Pdgfrb Platelet-derived growth factor receptor beta in Rattus norvegicus

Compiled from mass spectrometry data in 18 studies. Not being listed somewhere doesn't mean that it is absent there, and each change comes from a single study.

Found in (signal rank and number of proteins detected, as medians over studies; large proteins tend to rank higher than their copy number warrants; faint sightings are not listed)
• kidney tubules: #180 of 5900 (1 study)
• glomerulus: #440 of 6200 (1 study)
• right atrium: #470 of 5700 (1 study)
• left atrium: #470 of 5600 (1 study)
• right ventricle: #510 of 5300 (1 study)
• left ventricle: #590 of 5400 (1 study)
• cardiac fibroblasts: #440 of 2800 (1 study)
• cardiomyocyte-neuron co-culture: #650 of 2500 (1 study)
• bone marrow mesenchymal stromal cells: #1300 of 7300 (1 study)
• cardiomyocytes: #1000 of 3000 (1 study)
• biotube graft: #840 of 1600 (1 study)
• hippocampus: #1700 of 5000 (2 studies, 110 to 3300)
• spinal cord: #2100 of 4800 (2 studies, 53 to 4100)
• frontal cortex: #2800 of 6700 (1 study)
• kidney: #3800 of 7600 (2 studies, 3300 to 4300)
• heart: #3700 of 6700 (1 study)
• neurointermediate lobe of pituitary: #4500 of 7000 (1 study)

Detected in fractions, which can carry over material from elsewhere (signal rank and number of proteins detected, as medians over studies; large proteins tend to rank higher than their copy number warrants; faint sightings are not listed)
• L6 myoblasts, membranes: #670 of 6200 (1 study)
• frontal cortex, synaptosomes: #1600 of 6700 (1 study)

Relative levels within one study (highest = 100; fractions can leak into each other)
• tumor cell spheroids 100, microvascular fragment spheroids 83, angiotumoroids 29

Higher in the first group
• neonatal rat ventricular myocytes in culture; Tbx18 transduction vs GFP transduction: 2.5× (n=5)

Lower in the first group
• angiotumoroids of primary rat breast tumor cells co-cultured with adipose-derived microvascular fragments in low-attachment culture vs spheroids of primary rat breast tumor cells grown in low-attachment culture; angiotumoroid (tumor cells plus microvascular fragments) vs tumor cell spheroid: 3.1× (n=4)
• angiotumoroids of primary rat breast tumor cells co-cultured with adipose-derived microvascular fragments in low-attachment culture vs spheroids of rat adipose-derived microvascular fragments grown in low-attachment culture; angiotumoroid (tumor cells plus microvascular fragments) vs microvascular fragment spheroid: 2.7× (n=4)
• membrane-enriched fraction of rat L6 myoblast cell line differentiated into myotubes; 1 day of differentiation vs undifferentiated myoblasts: 1.8× (n=3)
• membrane-enriched fraction of rat L6 myoblast cell line differentiated into myotubes; 3 days of differentiation vs undifferentiated myoblasts: 1.7× (n=3)
• membrane-enriched fraction of rat L6 myoblast cell line differentiated into myotubes; 7-day myotubes vs undifferentiated myoblasts: 2.1× (n=3)

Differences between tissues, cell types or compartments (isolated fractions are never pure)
• Rattus norvegicus; cardiac fibroblasts vs cardiomyocytes: 3.4× higher (n=3)